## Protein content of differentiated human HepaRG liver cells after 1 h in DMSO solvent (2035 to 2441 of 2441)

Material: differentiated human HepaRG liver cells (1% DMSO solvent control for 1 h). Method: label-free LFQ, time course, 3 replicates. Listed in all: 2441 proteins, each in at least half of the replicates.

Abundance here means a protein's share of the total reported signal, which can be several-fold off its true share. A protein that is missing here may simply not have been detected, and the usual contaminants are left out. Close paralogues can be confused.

| Symbol | Description | Amount (ppm) |
| --- | --- | --- |
| TNKS1BP1 | 182 kDa tankyrase-1-binding protein | 46 |
| NMD3 | 60S ribosomal export protein NMD3 | 46 |
| SAE1 | SUMO-activating enzyme subunit 1 | 46 |
| PDAP1 | 28 kDa heat- and acid-stable phosphoprotein | 46 |
| ELMOD2 | ELMO domain-containing protein 2 | 46 |
| SNRNP200 | U5 small nuclear ribonucleoprotein 200 kDa helicase | 46 |
| CRYAB | Alpha-crystallin B chain | 45 |
| MRPL10 | Large ribosomal subunit protein uL10m | 45 |
| EPB41 | Protein 4.1 | 45 |
| UTRN | Utrophin | 45 |
| CCDC127 | Coiled-coil domain-containing protein 127 | 45 |
| LIN7A | Protein lin-7 homolog A | 45 |
| AUP1 | Lipid droplet-regulating VLDL assembly factor AUP1 | 45 |
| FLAD1 | FAD synthase | 45 |
| VBP1 | Prefoldin subunit 3 | 45 |
| ELP1 | Elongator complex protein 1 | 45 |
| SCO2 | Protein SCO2 homolog, mitochondrial | 45 |
| SH3GL1/SH3GL2 | Endophilin-A2 | 45 |
| ELMO1/ELMO2 | Engulfment and cell motility protein 1 | 45 |
| GYG1 | Glycogenin-1 | 45 |
| COPG2 | Coatomer subunit gamma-2 | 45 |
| UNC45A | Protein unc-45 homolog A | 45 |
| WASL | Actin nucleation-promoting factor WASL | 45 |
| MRPS10 | Small ribosomal subunit protein uS10m | 45 |
| APPL1 | DCC-interacting protein 13-alpha | 45 |
| AGFG2 | Arf-GAP domain and FG repeat-containing protein 2 | 45 |
| UBL5 | Ubiquitin-like protein 5 | 45 |
| RAB8B | Ras-related protein Rab-8B | 45 |
| ENPP1 | Ectonucleotide pyrophosphatase/phosphodiesterase family member 1 | 44 |
| PVR | Poliovirus receptor | 44 |
| IPO9 | Importin-9 | 44 |
| TNPO2 | Transportin-2 | 44 |
| PEA15 | Astrocytic phosphoprotein PEA-15 | 44 |
| NEK7 | Serine/threonine-protein kinase Nek7 | 44 |
| P4HA2 | Prolyl 4-hydroxylase subunit alpha-2 | 44 |
| BHMT2 | S-methylmethionine--homocysteine S-methyltransferase BHMT2 | 44 |
| ACADS | Short-chain specific acyl-CoA dehydrogenase, mitochondrial | 44 |
| TCAF2 | TRPM8 channel-associated factor 2 | 44 |
| GABARAP/GABARAPL1 | Gamma-aminobutyric acid receptor-associated protein | 44 |
| ABCC2 | ATP-binding cassette sub-family C member 2 | 44 |
| ARMC10 | Armadillo repeat-containing protein 10 | 44 |
| LGMN | Legumain | 44 |
| COX7A2L | Cytochrome c oxidase subunit 7A2-like, mitochondrial | 44 |
| EIF4A3 | Eukaryotic initiation factor 4A-III | 44 |
| ABI1 | Abl interactor 1 | 44 |
| GOSR1 | Golgi SNAP receptor complex member 1 | 44 |
| TMEM41B | Transmembrane protein 41B | 44 |
| CKMT1A | Creatine kinase U-type, mitochondrial | 44 |
| BROX | BRO1 domain-containing protein BROX | 43 |
| CIAO1 | Probable cytosolic iron-sulfur protein assembly protein CIAO1 | 43 |
| MRPS25 | Small ribosomal subunit protein mS25 | 43 |
| TOP1 | DNA topoisomerase 1 | 43 |
| ADPRS | ADP-ribosylhydrolase ARH3 | 43 |
| CADM1 | Cell adhesion molecule 1 | 43 |
| SRSF5 | Serine/arginine-rich splicing factor 5 | 43 |
| LAMTOR3 | Ragulator complex protein LAMTOR3 | 43 |
| PRMT5 | Protein arginine N-methyltransferase 5 | 43 |
| TOR1AIP2 | Torsin-1A-interacting protein 2 | 43 |
| RMND1 | Required for meiotic nuclear division protein 1 homolog | 43 |
| GDAP1 | Ganglioside-induced differentiation-associated protein 1 | 43 |
| FHIP2A | FHF complex subunit HOOK interacting protein 2A | 43 |
| GTF2I | General transcription factor II-I | 43 |
| LYN | Tyrosine-protein kinase Lyn | 43 |
| SART3 | Spliceosome associated factor 3, U4/U6 recycling protein | 43 |
| TRA2B | Transformer-2 protein homolog beta | 43 |
| SF3B1 | Splicing factor 3B subunit 1 | 43 |
| RPA1 | Replication protein A 70 kDa DNA-binding subunit | 43 |
| PEX11B | Peroxisomal membrane protein 11B | 43 |
| GMPR | GMP reductase 1 | 43 |
| AIG1 | Androgen-induced gene 1 protein | 43 |
| GNA11 | Guanine nucleotide-binding protein subunit alpha-11 | 43 |
| TIAL1 | Nucleolysin TIAR | 43 |
| SPTLC1 | Serine palmitoyltransferase 1 | 43 |
| NUDT19 | Acyl-coenzyme A diphosphatase NUDT19 | 43 |
| MRPS14 | Small ribosomal subunit protein uS14m | 43 |
| TATDN1 | Deoxyribonuclease TATDN1 | 42 |
| MLXIPL | Carbohydrate-responsive element-binding protein | 42 |
| CAVIN2 | Caveolae-associated protein 2 | 42 |
| USP47 | Ubiquitin carboxyl-terminal hydrolase 47 | 42 |
| STX7 | Syntaxin-7 | 42 |
| SUSD2 | Sushi domain-containing protein 2 | 42 |
| TIMMDC1 | Complex I assembly factor TIMMDC1, mitochondrial | 42 |
| GORASP2 | Golgi reassembly-stacking protein 2 | 42 |
| SLC25A18 | Mitochondrial glutamate carrier 2 | 42 |
| BAG6 | Large proline-rich protein BAG6 | 42 |
| SDCBP | Syntenin-1 | 42 |
| OSGEP | tRNA N6-adenosine threonylcarbamoyltransferase | 42 |
| RABGGTA | Geranylgeranyl transferase type-2 subunit alpha | 42 |
| KLC2/KLC1 | Kinesin light chain 2 | 42 |
| ME3 | NADP-dependent malic enzyme, mitochondrial | 42 |
| MATR3 | Matrin-3 | 42 |
| FKBP8 | Peptidyl-prolyl cis-trans isomerase FKBP8 | 42 |
| XPNPEP3 | Xaa-Pro aminopeptidase 3 | 42 |
| DCTPP1 | dCTP pyrophosphatase 1 | 42 |
| XPO7 | Exportin-7 | 42 |
| CHMP4B | Charged multivesicular body protein 4b | 42 |
| FAM98A | Protein FAM98A | 41 |
| SNX12 | Sorting nexin-12 | 41 |
| CKAP5 | Cytoskeleton-associated protein 5 | 41 |
| BCLAF1 | Bcl-2-associated transcription factor 1 | 41 |
| PLOD1 | Procollagen-lysine,2-oxoglutarate 5-dioxygenase 1 | 41 |
| ITGA5 | Integrin alpha-5 | 41 |
| CUL3 | Cullin-3 | 41 |
| TPR | Nucleoprotein TPR | 41 |
| UCHL5 | Ubiquitin carboxyl-terminal hydrolase isozyme L5 | 41 |
| GNAI1 | Guanine nucleotide-binding protein G(i) subunit alpha-1 | 41 |
| VTI1B | Vesicle transport through interaction with t-SNAREs homolog 1B | 41 |
| CYP7B1 | Cytochrome P450 7B1 | 41 |
| SARS2 | Serine--tRNA ligase, mitochondrial | 41 |
| VKORC1L1 | Vitamin K epoxide reductase complex subunit 1-like protein 1 | 41 |
| FAM114A2 | Protein FAM114A2 | 41 |
| GIT1 | ARF GTPase-activating protein GIT1 | 41 |
| GON7 | EKC/KEOPS complex subunit GON7 | 41 |
| PUS1 | Pseudouridylate synthase 1 homolog | 41 |
| DCTD | Deoxycytidylate deaminase | 41 |
| DUT | Deoxyuridine 5'-triphosphate nucleotidohydrolase, mitochondrial | 41 |
| KPNA4 | Importin subunit alpha-3 | 40 |
| NARS2 | Asparaginyl-tRNA synthetase | 40 |
| GOLIM4 | Golgi integral membrane protein 4 | 40 |
| GPHN | Gephyrin | 40 |
| SUPV3L1 | ATP-dependent RNA helicase SUPV3L1, mitochondrial | 40 |
| CROT | Peroxisomal carnitine O-octanoyltransferase | 40 |
| EEFSEC | Selenocysteine-specific elongation factor | 40 |
| LRBA | Lipopolysaccharide-responsive and beige-like anchor protein | 40 |
| CCDC51 | Mitochondrial potassium channel | 40 |
| GHITM | Growth hormone-inducible transmembrane protein | 40 |
| ARPC5L | Actin-related protein 2/3 complex subunit 5-like protein | 40 |
| NTMT1 | N-terminal Xaa-Pro-Lys N-methyltransferase 1 | 40 |
| PLOD3 | Multifunctional procollagen lysine hydroxylase and glycosyltransferase LH3 | 40 |
| PRPS2 | Ribose-phosphate pyrophosphokinase 2 | 40 |
| MRPL43 | Large ribosomal subunit protein mL43 | 40 |
| ENTPD5 | Nucleoside diphosphate phosphatase ENTPD5 | 40 |
| SNRPA1 | U2 small nuclear ribonucleoprotein A' | 40 |
| ANXA8 | Annexin A8 | 40 |
| YKT6 | Synaptobrevin homolog YKT6 | 40 |
| CCN1 | CCN family member 1 | 40 |
| TBC1D5 | TBC1 domain family member 5 | 40 |
| ALG2 | Alpha-1,3/1,6-mannosyltransferase ALG2 | 40 |
| PGP | Glycerol-3-phosphate phosphatase | 40 |
| MAPK14 | Mitogen-activated protein kinase 14 | 40 |
| SRRM1 | Serine/arginine repetitive matrix protein 1 | 40 |
| AQP9 | Aquaporin-9 | 40 |
| RDH14 | Retinol dehydrogenase 14 | 40 |
| EDC4 | Enhancer of mRNA-decapping protein 4 | 40 |
| UBXN1 | UBX domain-containing protein 1 | 40 |
| PIN4 | Peptidyl-prolyl cis-trans isomerase NIMA-interacting 4 | 40 |
| SERPINA3 | Alpha-1-antichymotrypsin | 39 |
| FLII | Protein flightless-1 homolog | 39 |
| PYM1 | Partner of Y14 and mago | 39 |
| DDB2 | DNA damage-binding protein 2 | 39 |
| FCSK | L-fucose kinase | 39 |
| PPOX | Protoporphyrinogen oxidase | 39 |
| SFXN2 | Sideroflexin-2 | 39 |
| MGST2 | Microsomal glutathione S-transferase 2 | 39 |
| EIF2B4 | Translation initiation factor eIF2B subunit delta | 39 |
| JPT2 | Jupiter microtubule associated homolog 2 | 39 |
| PSMG1 | Proteasome assembly chaperone 1 | 39 |
| NASP | Nuclear autoantigenic sperm protein | 39 |
| DDAH2 | Putative hydrolase DDAH2 | 39 |
| DRG1 | Developmentally-regulated GTP-binding protein 1 | 39 |
| STIM1 | Stromal interaction molecule 1 | 39 |
| SEPHS2 | Selenide, water dikinase 2 | 39 |
| RCC1 | Regulator of chromosome condensation | 39 |
| RAB32 | Ras-related protein Rab-32 | 39 |
| LMNB1 | Lamin-B1 | 39 |
| TCERG1 | Transcription elongation regulator 1 | 39 |
| CD2AP | CD2-associated protein | 39 |
| UBR4 | E3 ubiquitin-protein ligase UBR4 | 38 |
| GOLPH3 | Golgi phosphoprotein 3 | 38 |
| CTBS | Di-N-acetylchitobiase | 38 |
| DPP9 | Dipeptidyl peptidase 9 | 38 |
| EXOC4 | Exocyst complex component 4 | 38 |
| HOGA1 | 4-hydroxy-2-oxoglutarate aldolase, mitochondrial | 38 |
| TNC | Tenascin | 38 |
| S100A2 | Protein S100-A2 | 38 |
| RABGGTB | Geranylgeranyl transferase type-2 subunit beta | 38 |
| MRE11 | Double-strand break repair protein MRE11 | 38 |
| LAMA3 | Laminin subunit alpha-3 | 38 |
| MRPL14 | Large ribosomal subunit protein uL14m | 38 |
| TRIAP1 | TP53-regulated inhibitor of apoptosis 1 | 38 |
| SRSF9 | Serine/arginine-rich splicing factor 9 | 38 |
| SNAPIN | SNARE-associated protein Snapin | 38 |
| CUL5 | Cullin-5 | 38 |
| SEC63 | Translocation protein SEC63 homolog | 38 |
| TNS1 | Tensin-1 | 38 |
| SQSTM1 | Sequestosome-1 | 38 |
| UBE2Z | Ubiquitin-conjugating enzyme E2 Z | 37 |
| HGH1 | Protein HGH1 homolog | 37 |
| WDR64 | WD repeat-containing protein 64 | 37 |
| RBM47 | RNA-binding protein 47 | 37 |
| SCAMP2 | Secretory carrier-associated membrane protein 2 | 37 |
| SCRN2 | Secernin-2 | 37 |
| TMEM245 | Transmembrane protein 245 | 37 |
| LAGE3 | EKC/KEOPS complex subunit LAGE3 | 37 |
| ABLIM1 | Actin-binding LIM protein 1 | 37 |
| CYP4F22 | Ultra-long-chain fatty acid omega-hydroxylase | 37 |
| ALG12 | Dol-P-Man:Man(7)GlcNAc(2)-PP-Dol alpha-1,6-mannosyltransferase | 37 |
| NCKAP1 | Nck-associated protein 1 | 37 |
| PFDN5 | Prefoldin subunit 5 | 37 |
| MRRF | Ribosome-recycling factor, mitochondrial | 37 |
| TOMM7 | Mitochondrial import receptor subunit TOM7 homolog | 37 |
| CTBP1 | C-terminal-binding protein 1 | 37 |
| MOCS2 | Molybdopterin synthase sulfur carrier subunit | 37 |
| MT-ND5 | NADH-ubiquinone oxidoreductase chain 5 | 37 |
| PURB | Transcriptional regulator protein Pur-beta | 37 |
| MAP1S | Microtubule-associated protein 1S | 36 |
| TUBG1/TUBG2 | Tubulin gamma-1 chain | 36 |
| CSK | Tyrosine-protein kinase CSK | 36 |
| TMEM38B | Trimeric intracellular cation channel type B | 36 |
| MIPEP | Mitochondrial intermediate peptidase | 36 |
| SEC24A | Protein transport protein Sec24A | 36 |
| GSPT2 | Eukaryotic peptide chain release factor GTP-binding subunit ERF3B | 36 |
| COLGALT1 | Procollagen galactosyltransferase 1 | 36 |
| ATP6V1F | V-type proton ATPase subunit F | 36 |
| SNX9 | Sorting nexin-9 | 36 |
| CYP4B1 | Cytochrome P450 4B1 | 36 |
| GNAI3 | Guanine nucleotide-binding protein G(i) subunit alpha-3 | 36 |
| SLC12A4/SLC12A6 | Solute carrier family 12 member 4 | 36 |
| AGPAT1 | 1-acyl-sn-glycerol-3-phosphate acyltransferase alpha | 36 |
| SUOX | Sulfite oxidase, mitochondrial | 36 |
| FXN | Frataxin, mitochondrial | 36 |
| PPP3CA/PPP3CB | Protein phosphatase 3 catalytic subunit alpha | 36 |
| CHD4 | Chromodomain-helicase-DNA-binding protein 4 | 35 |
| TBCD | Tubulin-specific chaperone D | 35 |
| MOB1B/MOB1A | MOB kinase activator 1B | 35 |
| EFTUD2 | 116 kDa U5 small nuclear ribonucleoprotein component | 35 |
| FLOT2 | Flotillin-2 | 35 |
| RAD18 | E3 ubiquitin-protein ligase RAD18 | 35 |
| DIAPH2 | Protein diaphanous homolog 2 | 35 |
| DCTN3 | Dynactin subunit 3 | 35 |
| USP15 | Ubiquitin carboxyl-terminal hydrolase 15 | 35 |
| FTO | Alpha-ketoglutarate-dependent dioxygenase FTO | 35 |
| ITGB5 | Integrin beta-5 | 35 |
| EEF1E1 | Eukaryotic translation elongation factor 1 epsilon-1 | 35 |
| ABCF3 | ATP-binding cassette sub-family F member 3 | 35 |
| ALG11 | GDP-Man:Man(3)GlcNAc(2)-PP-Dol alpha-1,2-mannosyltransferase | 35 |
| SLK | STE20-like serine/threonine-protein kinase | 35 |
| PML | Protein PML | 35 |
| RNF14 | E3 ubiquitin-protein ligase RNF14 | 35 |
| SNTB1 | Beta-1-syntrophin | 35 |
| TIGAR | Fructose-2,6-bisphosphatase TIGAR | 35 |
| MTOR | Serine/threonine-protein kinase mTOR | 35 |
| SCLY | Selenocysteine lyase | 35 |
| RNASET2 | Ribonuclease T2 | 35 |
| ENDOG | Endonuclease G, mitochondrial | 35 |
| GALNT1 | Polypeptide N-acetylgalactosaminyltransferase 1 | 35 |
| ELAC2 | Zinc phosphodiesterase ELAC protein 2 | 35 |
| PAIP1 | Polyadenylate-binding protein-interacting protein 1 | 35 |
| TMEM109 | Voltage-gated monoatomic cation channel TMEM109 | 35 |
| CTTN | Src substrate cortactin | 34 |
| ACTR10 | Actin-related protein 10 | 34 |
| HNRNPDL | Heterogeneous nuclear ribonucleoprotein D-like | 34 |
| AKR1C4 | Aldo-keto reductase family 1 member C4 | 34 |
| TMLHE | Trimethyllysine dioxygenase, mitochondrial | 34 |
| UQCC1 | Ubiquinol-cytochrome c reductase complex assembly factor 1 | 34 |
| STX18 | Syntaxin-18 | 34 |
| ELAVL1 | ELAV-like protein 1 | 34 |
| DYNC1LI2 | Cytoplasmic dynein 1 light intermediate chain 2 | 34 |
| NAA10 | N-alpha-acetyltransferase 10 | 34 |
| SKIC3 | Superkiller complex protein 3 | 34 |
| PHYH | Phytanoyl-CoA dioxygenase, peroxisomal | 34 |
| ASAH1 | Acid ceramidase | 34 |
| BRCC3 | Lys-63-specific deubiquitinase BRCC36 | 34 |
| SNTB2 | Beta-2-syntrophin | 34 |
| SEH1L | Nucleoporin SEH1 | 34 |
| TM9SF2 | Transmembrane 9 superfamily member 2 | 34 |
| SURF1 | Surfeit locus protein 1 | 34 |
| MARCKS | Myristoylated alanine-rich C-kinase substrate | 34 |
| ENAH | Protein enabled homolog | 34 |
| VWA8 | von Willebrand factor A domain-containing protein 8 | 34 |
| CRELD1 | Protein disulfide isomerase CRELD1 | 34 |
| STXBP2 | Syntaxin-binding protein 2 | 33 |
| LRRFIP1 | Leucine-rich repeat flightless-interacting protein 1 | 33 |
| MARS2 | Methionine--tRNA ligase, mitochondrial | 33 |
| SLC44A1 | Choline transporter-like protein 1 | 33 |
| RBX1 | E3 ubiquitin-protein ligase RBX1 | 33 |
| ACBD3 | Golgi resident protein GCP60 | 33 |
| XPO5 | Exportin-5 | 33 |
| UBA7 | Ubiquitin-like modifier-activating enzyme 7 | 33 |
| RRAS | Ras-related protein R-Ras | 33 |
| EXOC7 | Exocyst complex component 7 | 33 |
| TMEM43 | Transmembrane protein 43 | 33 |
| PICALM | Phosphatidylinositol-binding clathrin assembly protein | 33 |
| EIF3J | Eukaryotic translation initiation factor 3 subunit J | 33 |
| ACP2 | Lysosomal acid phosphatase | 33 |
| HNRNPH3 | Heterogeneous nuclear ribonucleoprotein H3 | 33 |
| STX5 | Syntaxin-5 | 33 |
| SDF2 | Stromal cell-derived factor 2 | 33 |
| HNRNPC/HNRNPCL1/HNRNPCL3/… | Heterogeneous nuclear ribonucleoproteins C1/C2 | 33 |
| CERT1 | Ceramide transfer protein | 33 |
| NUDCD3 | NudC domain-containing protein 3 | 33 |
| KIAA2013 | Uncharacterized protein KIAA2013 | 33 |
| BCL2L1 | Bcl-2-like protein 1 | 33 |
| RTL8C/RTL8B/RTL8A | Retrotransposon Gag-like protein 8C | 32 |
| VARS2 | Valine--tRNA ligase, mitochondrial | 32 |
| MYBBP1A | Myb-binding protein 1A | 32 |
| PLAA | Phospholipase A-2-activating protein | 32 |
| NLRX1 | NLR family member X1 | 32 |
| POLR2C | DNA-directed RNA polymerase II subunit RPB3 | 32 |
| PPP1CA | Serine/threonine-protein phosphatase PP1-alpha catalytic subunit | 32 |
| CD9 | CD9 antigen | 32 |
| RALGAPB | Ral GTPase-activating protein subunit beta | 32 |
| UBE2I | SUMO-conjugating enzyme UBC9 | 32 |
| CPSF7 | Cleavage and polyadenylation specificity factor subunit 7 | 32 |
| MAP2K1 | Dual specificity mitogen-activated protein kinase kinase 1 | 32 |
| MAN2A1 | Alpha-mannosidase 2 | 32 |
| SKIC2 | Superkiller complex protein 2 | 32 |
| DENR | Density-regulated protein | 32 |
| CIRBP | Cold-inducible RNA-binding protein | 31 |
| PRPF8 | Pre-mRNA-processing-splicing factor 8 | 31 |
| THUMPD1 | THUMP domain-containing protein 1 | 31 |
| CLPB | Mitochondrial disaggregase | 31 |
| LSM8 | U6 snRNA-associated Sm-like protein LSm8 | 31 |
| BID | BH3-interacting domain death agonist | 31 |
| CORO1C | Coronin-1C | 31 |
| MRPL18 | Large ribosomal subunit protein uL18m | 31 |
| VPS35L | VPS35 endosomal protein-sorting factor-like | 31 |
| ATP6V0D1 | V-type proton ATPase subunit d 1 | 31 |
| PREB | Guanine nucleotide-exchange factor SEC12 | 31 |
| CD14 | Monocyte differentiation antigen CD14 | 31 |
| TIMP1 | Metalloproteinase inhibitor 1 | 31 |
| CUL2 | Cullin-2 | 31 |
| TJP2 | Tight junction protein 2 | 31 |
| SRSF11 | Serine/arginine-rich splicing factor 11 | 31 |
| AASDHPPT | L-aminoadipate-semialdehyde dehydrogenase-phosphopantetheinyl transferase | 31 |
| TCEA1/TCEA2 | Transcription elongation factor A protein 1 | 31 |
| MAPRE2 | Microtubule-associated protein RP/EB family member 2 | 31 |
| FGGY | FGGY carbohydrate kinase domain-containing protein | 31 |
| DHX29 | ATP-dependent RNA helicase DHX29 | 31 |
| AZGP1 | Zinc-alpha-2-glycoprotein | 31 |
| CRYZL1 | Quinone oxidoreductase-like protein 1 | 31 |
| MRPL9 | Large ribosomal subunit protein bL9m | 31 |
| QPRT | Nicotinate-nucleotide pyrophosphorylase [carboxylating] | 31 |
| SLC67A1 | Solute carrier family 67 member A1 | 31 |
| HP1BP3 | Heterochromatin protein 1-binding protein 3 | 31 |
| AMACR | Alpha-methylacyl-CoA racemase | 30 |
| CASP6 | Caspase-6 | 30 |
| KYAT1 | Kynurenine--oxoglutarate transaminase 1 | 30 |
| METAP1 | Methionine aminopeptidase 1 | 30 |
| GPC1 | Glypican-1 | 30 |
| ARMC1 | Armadillo repeat-containing protein 1 | 30 |
| PLXNB2 | Plexin-B2 | 30 |
| STARD9 | StAR-related lipid transfer protein 9 | 30 |
| EXOC3 | Exocyst complex component 3 | 30 |
| TMEM192 | Transmembrane protein 192 | 30 |
| MRPL22 | Large ribosomal subunit protein uL22m | 30 |
| COQ7 | NADPH-dependent 3-demethoxyubiquinone 3-hydroxylase, mitochondrial | 30 |
| FN1 | Fibronectin | 30 |
| TLN2 | Talin-2 | 30 |
| MINDY1 | Ubiquitin carboxyl-terminal hydrolase MINDY-1 | 30 |
| ATP2B1/ATP2B2 | Plasma membrane calcium-transporting ATPase 1 | 30 |
| IKBIP | Inhibitor of nuclear factor kappa-B kinase-interacting protein | 30 |
| CRELD2 | Protein disulfide isomerase CRELD2 | 30 |
| CMAS | N-acylneuraminate cytidylyltransferase | 30 |
| AKAP12 | A-kinase anchor protein 12 | 30 |
| CAP2 | Adenylyl cyclase-associated protein 2 | 30 |
| TNPO3 | Transportin-3 | 30 |
| GBP1 | Guanylate-binding protein 1 | 29 |
| EXOC5 | Exocyst complex component 5 | 29 |
| NIPSNAP3A | Protein NipSnap homolog 3A | 29 |
| ERMP1 | Endoplasmic reticulum metallopeptidase 1 | 29 |
| PRODH2 | Hydroxyproline dehydrogenase | 29 |
| AGRN | Agrin | 29 |
| SLC26A6 | Solute carrier family 26 member 6 | 29 |
| CASP3 | Caspase-3 | 29 |
| MRPL16 | Large ribosomal subunit protein uL16m | 29 |
| EXOC1 | Exocyst complex component 1 | 29 |
| RBM4/RBM4B | RNA-binding protein 4 | 29 |
| DNAJB4 | DnaJ homolog subfamily B member 4 | 29 |
| CYRIB | CYFIP-related Rac1 interactor B | 28 |
| ERAP2 | Endoplasmic reticulum aminopeptidase 2 | 28 |
| MCM6 | DNA replication licensing factor MCM6 | 28 |
| DRAP1 | Dr1-associated corepressor | 28 |
| WASHC4 | WASH complex subunit 4 | 28 |
| VIL1 | Villin-1 | 28 |
| PSPC1 | Paraspeckle component 1 | 28 |
| VPS33A | Vacuolar protein sorting-associated protein 33A | 28 |
| PRPSAP1 | Phosphoribosyl pyrophosphate synthase-associated protein 1 | 28 |
| MRPL54 | Large ribosomal subunit protein mL54 | 27 |
| CARD19 | Caspase recruitment domain-containing protein 19 | 27 |
| TRAPPC3 | Trafficking protein particle complex subunit 3 | 27 |
| CSRP2 | Cysteine and glycine-rich protein 2 | 27 |
| ILKAP | Integrin-linked kinase-associated serine/threonine phosphatase 2C | 27 |
| KDELR1 | ER lumen protein-retaining receptor 1 | 27 |
| SGTA | Small glutamine-rich tetratricopeptide repeat-containing protein alpha | 27 |
| AMPD2 | AMP deaminase 2 | 27 |
| GAGE12I/GAGE12G/GAGE12F/… | G antigen 12I | 27 |
| DIS3 | Exosome complex exonuclease RRP44 | 26 |
| RPS27 | Small ribosomal subunit protein eS27 | 26 |
| SEC11A | Signal peptidase complex catalytic subunit SEC11A | 26 |
| DDX23 | Probable ATP-dependent RNA helicase DDX23 | 26 |
| SERPINE1 | Plasminogen activator inhibitor 1 | 26 |
| ABCB10 | ATP-binding cassette sub-family B member 10, mitochondrial | 26 |
| MAP2K3 | Dual specificity mitogen-activated protein kinase kinase 3 | 25 |
| SLC25A17 | Peroxisomal membrane protein PMP34 | 25 |
| AGPAT2 | 1-acyl-sn-glycerol-3-phosphate acyltransferase beta | 25 |
| HDGFL2 | Hepatoma-derived growth factor-related protein 2 | 25 |
| SARNP | SAP domain-containing ribonucleoprotein | 24 |
| RBMX/RBMXL1 | RNA-binding motif protein, X chromosome | 24 |
| MMS19 | MMS19 nucleotide excision repair protein homolog | 24 |
| LAMTOR5 | Ragulator complex protein LAMTOR5 | 23 |
| RPS6KA1 | Ribosomal protein S6 kinase alpha-1 | 23 |
| QKI | KH domain-containing RNA-binding protein QKI | 23 |
| TFPI | Tissue factor pathway inhibitor | 23 |
| NAA50 | N-alpha-acetyltransferase 50 | 23 |
| CPM | Carboxypeptidase M | 22 |
| SEPHS1 | Selenide, water dikinase 1 | 22 |